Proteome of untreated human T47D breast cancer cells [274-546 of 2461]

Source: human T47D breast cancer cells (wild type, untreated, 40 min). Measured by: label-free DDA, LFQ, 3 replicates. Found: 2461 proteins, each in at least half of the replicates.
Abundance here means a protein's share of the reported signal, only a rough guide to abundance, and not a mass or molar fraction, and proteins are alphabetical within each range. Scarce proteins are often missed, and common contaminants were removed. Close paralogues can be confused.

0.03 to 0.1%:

| gene name | accession | protein name |
| --- | --- | --- |
| ABAT | P80404 | 4-aminobutyrate aminotransferase, mitochondrial |
| ABHD11 | Q8NFV4 | sn-1-specific diacylglycerol lipase ABHD11 |
| ACO2 | Q99798 | Aconitate hydratase, mitochondrial |
| ACOT1 | Q86TX2 | Acyl-coenzyme A thioesterase 1 |
| ACTR1A | P61163 | Alpha-centractin |
| ADK | P55263 | Adenosine kinase |
| AIMP2 | Q13155 | Aminoacyl tRNA synthase complex-interacting multifunctional protein 2 |
| AK2 | P54819 | Adenylate kinase 2, mitochondrial |
| AKR1A1 | P14550 | Aldo-keto reductase family 1 member A1 |
| AKR7A2 | O43488 | Aflatoxin B1 aldehyde reductase member 2 |
| ALDH18A1 | P54886 | Delta-1-pyrroline-5-carboxylate synthase |
| ALDH6A1 | Q02252 | Methylmalonate-semialdehyde/malonate-semialdehyde dehydrogenase [acylating], mitochondrial |
| ALDH7A1 | P49419 | Alpha-aminoadipic semialdehyde dehydrogenase |
| ALDH9A1 | P49189 | 4-trimethylaminobutyraldehyde dehydrogenase |
| ANXA7 | P20073 | Annexin A7 |
| AP1G1 | O43747 | AP-1 complex subunit gamma-1 |
| AP2B1 | P63010 | AP-2 complex subunit beta |
| AP2M1 | Q96CW1 | AP-2 complex subunit mu |
| ARCN1 | P48444 | Coatomer subunit delta |
| ARL3 | P36405 | ADP-ribosylation factor-like protein 3 |
| ARPC4 | P59998 | Actin-related protein 2/3 complex subunit 4 |
| ASNS | P08243 | Asparagine synthetase [glutamine-hydrolyzing] |
| ATL3 | Q6DD88 | Atlastin-3 |
| ATP2A2 | P16615 | Sarcoplasmic/endoplasmic reticulum calcium ATPase 2 |
| ATP5MG | O75964 | ATP synthase F(0) complex subunit g, mitochondrial |
| ATP5PD | O75947 | ATP synthase peripheral stalk subunit d, mitochondrial |
| ATP6V1A | P38606 | V-type proton ATPase catalytic subunit A |
| B4DLN1 | B4DLN1 | Mitochondrial dicarboxylate carrier |
| BDH1 | Q02338 | D-beta-hydroxybutyrate dehydrogenase, mitochondrial |
| BLVRA | P53004 | Biliverdin reductase A |
| BLVRB | P30043 | Flavin reductase (NADPH) |
| C1QBP | Q07021 | Complement component 1 Q subcomponent-binding protein, mitochondrial |
| CACYBP | Q9HB71 | Calcyclin-binding protein |
| CAP1 | Q01518 | Adenylyl cyclase-associated protein 1 |
| CAPN1 | P07384 | Calpain-1 catalytic subunit |
| CAPNS1 | P04632 | Calpain small subunit 1 |
| CAT | P04040 | Catalase |
| CBR1 | P16152 | Carbonyl reductase [NADPH] 1 |
| CDC42 | P60953 | Cell division control protein 42 homolog |
| CDH1 | P12830 | Cadherin-1 |
| CKAP4 | Q07065 | Cytoskeleton-associated protein 4 |
| COPE | O14579 | Coatomer subunit epsilon |
| CORO1B | Q9BR76 | Coronin-1B |
| COX4I1 | P13073 | Cytochrome c oxidase subunit 4 isoform 1, mitochondrial |
| COX5A | P20674 | Cytochrome c oxidase subunit 5A, mitochondrial |
| COX7A2 | P14406 | Cytochrome c oxidase subunit 7A2, mitochondrial |
| CSTB | P04080 | Cystatin-B |
| CTNNB1 | P35222 | Catenin beta-1 |
| CTNND1 | O60716 | Catenin delta-1 |
| CTTN | Q14247 | Src substrate cortactin |
| CYCS | P99999 | Cytochrome c |
| DARS1 | P14868 | Aspartate--tRNA ligase, cytoplasmic |
| DBI | P07108 | Acyl-CoA-binding protein |
| DCXR | Q7Z4W1 | L-xylulose reductase |
| DDOST | P39656 | Dolichyl-diphosphooligosaccharide--protein glycosyltransferase 48 kDa subunit |
| DDX1 | Q92499 | ATP-dependent RNA helicase DDX1 |
| DDX17 | Q92841 | Probable ATP-dependent RNA helicase DDX17 |
| DHTKD1 | Q96HY7 | 2-oxoadipate dehydrogenase complex component E1 |
| DHX15 | O43143 | ATP-dependent RNA helicase DHX15 |
| DLAT | P10515 | Dihydrolipoyllysine-residue acetyltransferase component of pyruvate dehydrogenase complex, mitochondrial |
| DLD | P09622 | Dihydrolipoyl dehydrogenase, mitochondrial |
| DPP3 | Q9NY33 | Dipeptidyl peptidase 3 |
| ECH1 | Q13011 | Delta(3,5)-Delta(2,4)-dienoyl-CoA isomerase, mitochondrial |
| ECHS1 | P30084 | Enoyl-CoA hydratase, mitochondrial |
| EFHD1 | Q9BUP0 | EF-hand domain-containing protein D1 |
| EFTUD2 | Q15029 | 116 kDa U5 small nuclear ribonucleoprotein component |
| EIF2S1 | P05198 | Eukaryotic translation initiation factor 2 subunit 1 |
| EIF2S3/EIF2S3B | P41091 | Eukaryotic translation initiation factor 2 subunit 3 |
| EIF3B | P55884 | Eukaryotic translation initiation factor 3 subunit B |
| EIF3F | O00303 | Eukaryotic translation initiation factor 3 subunit F |
| EIF3L | Q9Y262 | Eukaryotic translation initiation factor 3 subunit L |
| EIF3M | Q7L2H7 | Eukaryotic translation initiation factor 3 subunit M |
| EIF4A3 | P38919 | Eukaryotic initiation factor 4A-III |
| EIF4H | Q15056 | Eukaryotic translation initiation factor 4H |
| EPPK1 | P58107 | Epiplakin |
| ERLIN2 | O94905 | Erlin-2 |
| ERP29 | P30040 | Endoplasmic reticulum resident protein 29 |
| ETF1 | P62495 | Eukaryotic peptide chain release factor subunit 1 |
| ETFB | P38117 | Electron transfer flavoprotein subunit beta |
| FAH | P16930 | Fumarylacetoacetase |
| FARSB | Q9NSD9 | Phenylalanine--tRNA ligase beta subunit |
| FKBP3 | Q00688 | Peptidyl-prolyl cis-trans isomerase FKBP3 |
| FUS | P35637 | RNA-binding protein FUS |
| G6PD | P11413 | Glucose-6-phosphate 1-dehydrogenase |
| GFM1 | Q96RP9 | Elongation factor G, mitochondrial |
| GMPS | P49915 | GMP synthase [glutamine-hydrolyzing] |
| GNPNAT1 | Q96EK6 | Glucosamine 6-phosphate N-acetyltransferase |
| GSS | P48637 | Glutathione synthetase |
| H2BC21/H2BC11 | Q16778 | Histone H2B type 2-E |
| H3-7 | Q5TEC6 | Histone H3-7 |
| HADHB | P55084 | Trifunctional enzyme subunit beta, mitochondrial |
| HARS1 | P12081 | Histidine--tRNA ligase, cytoplasmic |
| HDGF | P51858 | Hepatoma-derived growth factor |
| HDLBP | Q00341 | Vigilin |
| HEXB | P07686 | Beta-hexosaminidase subunit beta |
| HNRNPA0 | Q13151 | Heterogeneous nuclear ribonucleoprotein A0 |
| HNRNPAB | Q99729 | Heterogeneous nuclear ribonucleoprotein A/B |
| HNRNPD | Q14103 | Heterogeneous nuclear ribonucleoprotein D0 |
| HNRNPH1 | P31943 | Heterogeneous nuclear ribonucleoprotein H |
| HNRNPL | P14866 | Heterogeneous nuclear ribonucleoprotein L |
| HNRNPR | O43390 | Heterogeneous nuclear ribonucleoprotein R |
| HNRNPUL2 | Q1KMD3 | Heterogeneous nuclear ribonucleoprotein U-like protein 2 |
| HP1BP3 | Q5SSJ5 | Heterochromatin protein 1-binding protein 3 |
| HSD17B12 | Q53GQ0 | Very-long-chain 3-oxoacyl-CoA reductase |
| HSD17B4 | P51659 | Peroxisomal multifunctional enzyme type 2 |
| HUWE1 | Q7Z6Z7 | E3 ubiquitin-protein ligase HUWE1 |
| IARS1 | P41252 | Isoleucine--tRNA ligase, cytoplasmic |
| ILF2 | Q12905 | Interleukin enhancer-binding factor 2 |
| ILF3 | Q12906 | Interleukin enhancer-binding factor 3 |
| IMMT | Q16891 | MICOS complex subunit MIC60 |
| IMPDH2 | P12268 | Inosine-5'-monophosphate dehydrogenase 2 |
| IPO5 | O00410 | Importin-5 |
| ISYNA1 | Q9NPH2 | Inositol-3-phosphate synthase 1 |
| KARS1 | Q15046 | Lysine--tRNA ligase |
| KHSRP | Q92945 | Far upstream element-binding protein 2 |
| KTN1 | Q86UP2 | Kinectin |
| LGALS3 | P17931 | Galectin-3 |
| LMAN2 | Q12907 | Vesicular integral-membrane protein VIP36 |
| LONP1 | P36776 | Lon protease homolog, mitochondrial |
| LTA4H | P09960 | Leukotriene A-4 hydrolase |
| LYPLA1 | O75608 | Acyl-protein thioesterase 1 |
| MAGED2 | Q9UNF1 | Melanoma-associated antigen D2 |
| MARS1 | P56192 | Methionine--tRNA ligase, cytoplasmic |
| MCM7 | P33993 | DNA replication licensing factor MCM7 |
| MDH1 | P40925 | Malate dehydrogenase, cytoplasmic |
| MTCH2 | Q9Y6C9 | Mitochondrial carrier homolog 2 |
| NACA | Q13765 | Nascent polypeptide-associated complex subunit alpha |
| NARS1 | O43776 | Asparagine--tRNA ligase, cytoplasmic |
| NAXE | Q8NCW5 | NAD(P)H-hydrate epimerase |
| NNT | Q13423 | NAD(P) transhydrogenase, mitochondrial |
| NUDT5 | Q9UKK9 | ADP-sugar pyrophosphatase |
| NUMA1 | Q14980 | Nuclear mitotic apparatus protein 1 |
| NUTF2 | P61970 | Nuclear transport factor 2 |
| OAT | P04181 | Ornithine aminotransferase, mitochondrial |
| OGDH | Q02218 | 2-oxoglutarate dehydrogenase complex component E1 |
| OLA1 | Q9NTK5 | Obg-like ATPase 1 |
| OPA1 | O60313 | Dynamin-like GTPase OPA1, mitochondrial |
| OTUB1 | Q96FW1 | Ubiquitin thioesterase OTUB1 |
| PAFAH1B3 | Q15102 | Platelet-activating factor acetylhydrolase IB subunit alpha1 |
| PAICS | P22234 | Bifunctional phosphoribosylaminoimidazole carboxylase/phosphoribosylaminoimidazole succinocarboxamide synthetase |
| PCBP1 | Q15365 | Poly(rC)-binding protein 1 |
| PCMT1 | P22061 | Protein-L-isoaspartate(D-aspartate) O-methyltransferase |
| PDCD4 | Q53EL6 | Programmed cell death protein 4 |
| PDCD6 | O75340 | Programmed cell death protein 6 |
| PDHB | P11177 | Pyruvate dehydrogenase E1 component subunit beta, mitochondrial |
| PDIA6 | Q15084 | Protein disulfide-isomerase A6 |
| PFKL | P17858 | ATP-dependent 6-phosphofructokinase, liver type |
| PFKP | Q01813 | ATP-dependent 6-phosphofructokinase, platelet type |
| PGLS | O95336 | 6-phosphogluconolactonase |
| PHB1 | P35232 | Prohibitin 1 |
| PHB2 | Q99623 | Prohibitin-2 |
| PPA1 | Q15181 | Inorganic pyrophosphatase |
| PPA2 | Q9H2U2 | Inorganic pyrophosphatase 2, mitochondrial |
| PPP1CA | P62136 | Serine/threonine-protein phosphatase PP1-alpha catalytic subunit |
| PPP2R5E | Q16537 | Serine/threonine-protein phosphatase 2A 56 kDa regulatory subunit epsilon isoform |
| PRDX3 | P30048 | Thioredoxin-dependent peroxide reductase, mitochondrial |
| PRDX4 | Q13162 | Peroxiredoxin-4 |
| PRPF19 | Q9UMS4 | Pre-mRNA-processing factor 19 |
| PRPF8 | Q6P2Q9 | Pre-mRNA-processing-splicing factor 8 |
| PSAP | P07602 | Prosaposin |
| PSMA1 | P25786 | Proteasome subunit alpha type-1 |
| PSMA2 | P25787 | Proteasome subunit alpha type-2 |
| PSMA4 | P25789 | Proteasome subunit alpha type-4 |
| PSMA5 | P28066 | Proteasome subunit alpha type-5 |
| PSMA6 | P60900 | Proteasome subunit alpha type-6 |
| PSMA7 | O14818 | Proteasome subunit alpha type-7 |
| PSMB1 | P20618 | Proteasome subunit beta type-1 |
| PSMB3 | P49720 | Proteasome subunit beta type-3 |
| PSMC2 | P35998 | 26S proteasome regulatory subunit 7 |
| PSMC3 | P17980 | 26S proteasome regulatory subunit 6A |
| PSMC6 | P62333 | 26S proteasome regulatory subunit 10B |
| PSMD1 | Q99460 | 26S proteasome non-ATPase regulatory subunit 1 |
| PSMD12 | O00232 | 26S proteasome non-ATPase regulatory subunit 12 |
| PSMD3 | O43242 | 26S proteasome non-ATPase regulatory subunit 3 |
| PSMD5 | Q16401 | 26S proteasome non-ATPase regulatory subunit 5 |
| PSME2 | Q9UL46 | Proteasome activator complex subunit 2 |
| PSME3 | P61289 | Proteasome activator complex subunit 3 |
| PTGES3 | Q15185 | Prostaglandin E synthase 3 |
| PTPA | Q15257 | Serine/threonine-protein phosphatase 2A activator |
| PYCR1 | P32322 | Pyrroline-5-carboxylate reductase 1, mitochondrial |
| PYGB | P11216 | Glycogen phosphorylase, brain form |
| QARS1 | P47897 | Glutamine--tRNA ligase |
| RAB2A/RAB2B | P61019 | Ras-related protein Rab-2A |
| RAB6A | P20340 | Ras-related protein Rab-6A |
| RAB7A | P51149 | Ras-related protein Rab-7a |
| RAD23B | P54727 | UV excision repair protein RAD23 homolog B |
| RBM3 | P98179 | RNA-binding protein 3 |
| RBMX | P38159 | RNA-binding motif protein, X chromosome |
| RNPEP | Q9H4A4 | Aminopeptidase B |
| RPL10/RPL10L | P27635 | Large ribosomal subunit protein uL16 |
| RPL10A | P62906 | Large ribosomal subunit protein uL1 |
| RPL11 | P62913 | Large ribosomal subunit protein uL5 |
| RPL14 | P50914 | Large ribosomal subunit protein eL14 |
| RPL17 | P18621 | Large ribosomal subunit protein uL22 |
| RPL18 | Q07020 | Large ribosomal subunit protein eL18 |
| RPL18A | Q02543 | Large ribosomal subunit protein eL20 |
| RPL21 | P46778 | Large ribosomal subunit protein eL21 |
| RPL22 | P35268 | Large ribosomal subunit protein eL22 |
| RPL23 | P62829 | Large ribosomal subunit protein uL14 |
| RPL23A | P62750 | Large ribosomal subunit protein uL23 |
| RPL24 | P83731 | Large ribosomal subunit protein eL24 |
| RPL27 | P61353 | Large ribosomal subunit protein eL27 |
| RPL27A | P46776 | Large ribosomal subunit protein uL15 |
| RPL31 | P62899 | Large ribosomal subunit protein eL31 |
| RPL35A | P18077 | Large ribosomal subunit protein eL33 |
| RPL38 | P63173 | Large ribosomal subunit protein eL38 |
| RPL8 | P62917 | Large ribosomal subunit protein uL2 |
| RPL9 | P32969 | Large ribosomal subunit protein uL6 |
| RPS11 | P62280 | Small ribosomal subunit protein uS17 |
| RPS14 | P62263 | Small ribosomal subunit protein uS11 |
| RPS18 | P62269 | Small ribosomal subunit protein uS13 |
| RPS20 | P60866 | Small ribosomal subunit protein uS10 |
| RPS25 | P62851 | Small ribosomal subunit protein eS25 |
| RPS26/RPS26P11 | P62854 | Small ribosomal subunit protein eS26 |
| RPS5 | P46782 | Small ribosomal subunit protein uS7 |
| RPS6 | P62753 | Small ribosomal subunit protein eS6 |
| RPS8 | P62241 | Small ribosomal subunit protein eS8 |
| RTCB | Q9Y3I0 | RNA-splicing ligase RtcB homolog |
| RTRAF | Q9Y224 | RNA transcription, translation and transport factor protein |
| RUVBL1 | Q9Y265 | RuvB-like 1 |
| RUVBL2 | Q9Y230 | RuvB-like 2 |
| S100A10 | P60903 | Protein S100-A10 |
| SEC23B | Q15437 | Protein transport protein Sec23B |
| SEC24C | P53992 | Protein transport protein Sec24C |
| SELENBP1 | Q13228 | Methanethiol oxidase |
| SEPTIN2 | Q15019 | Septin-2 |
| SEPTIN9 | Q9UHD8 | Septin-9 |
| SF3B1 | O75533 | Splicing factor 3B subunit 1 |
| SF3B3 | Q15393 | Splicing factor 3B subunit 3 |
| SFN | P31947 | 14-3-3 protein sigma |
| SFXN2 | Q96NB2 | Sideroflexin-2 |
| SLC25A11 | Q02978 | Mitochondrial 2-oxoglutarate/malate carrier protein |
| SLC25A5 | P05141 | ADP/ATP translocase 2 |
| SND1 | Q7KZF4 | Staphylococcal nuclease domain-containing protein 1 |
| SNRNP200 | O75643 | U5 small nuclear ribonucleoprotein 200 kDa helicase |
| SNRPE | P62304 | Small nuclear ribonucleoprotein E |
| SOD1 | P00441 | Superoxide dismutase [Cu-Zn] |
| SRP14 | P37108 | Signal recognition particle 14 kDa protein |
| SRP54 | P61011 | Signal recognition particle subunit SRP54 |
| SRP72 | O76094 | Signal recognition particle subunit SRP72 |
| SRSF1 | Q07955 | Serine/arginine-rich splicing factor 1 |
| SRSF3 | P84103 | Serine/arginine-rich splicing factor 3 |
| SSB | P05455 | Lupus La protein |
| SSBP1 | Q04837 | Single-stranded DNA-binding protein, mitochondrial |
| ST13/ST13P4/ST13P5 | P50502 | Hsc70-interacting protein |
| STRAP | Q9Y3F4 | Serine-threonine kinase receptor-associated protein |
| SUB1 | P53999 | Activated RNA polymerase II transcriptional coactivator p15 |
| SUMF2 | Q8NBJ7 | Inactive C-alpha-formylglycine-generating enzyme 2 |
| TALDO1 | P37837 | Transaldolase |
| TARS1 | P26639 | Threonine--tRNA ligase 1, cytoplasmic |
| TKFC | Q3LXA3 | Triokinase/FMN cyclase |
| TMED2 | Q15363 | Transmembrane emp24 domain-containing protein 2 |
| TMED9 | Q9BVK6 | Transmembrane emp24 domain-containing protein 9 |
| TMPO | P42166 | Lamina-associated polypeptide 2, isoform alpha |
| TOMM70 | O94826 | Mitochondrial import receptor subunit TOM70 |
| TPT1 | P13693 | Translationally-controlled tumor protein |
| TRIM28 | Q13263 | Transcription intermediary factor 1-beta |
| TUBA1A/TUBA3D/TUBA3C | Q71U36 | Tubulin alpha-1A chain |
| TXNDC5 | Q8NBS9 | Thioredoxin domain-containing protein 5 |
| UBE2I | P63279 | SUMO-conjugating enzyme UBC9 |
| UBE2N/UBE2NL | P61088 | Ubiquitin-conjugating enzyme E2 N |
| UBE2V1 | Q13404 | Ubiquitin-conjugating enzyme E2 variant 1 |
| UBXN1 | Q04323 | UBX domain-containing protein 1 |
| UQCRC1 | P31930 | Cytochrome b-c1 complex subunit 1, mitochondrial |
| UQCRC2 | P22695 | Cytochrome b-c1 complex subunit 2, mitochondrial |
| VARS1 | P26640 | Valine--tRNA ligase |
| VAT1 | Q99536 | Synaptic vesicle membrane protein VAT-1 homolog |
| VDAC3 | Q9Y277 | Non-selective voltage-gated ion channel VDAC3 |
| VPS35 | Q96QK1 | Vacuolar protein sorting-associated protein 35 |
| WDR1 | O75083 | WD repeat-containing protein 1 |
| YARS1 | P54577 | Tyrosine--tRNA ligase, cytoplasmic |
| YWHAQ | P27348 | 14-3-3 protein theta |

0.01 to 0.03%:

| gene | accession | description |
| --- | --- | --- |
| RPL26 | P61254 | Large ribosomal subunit protein uL24 |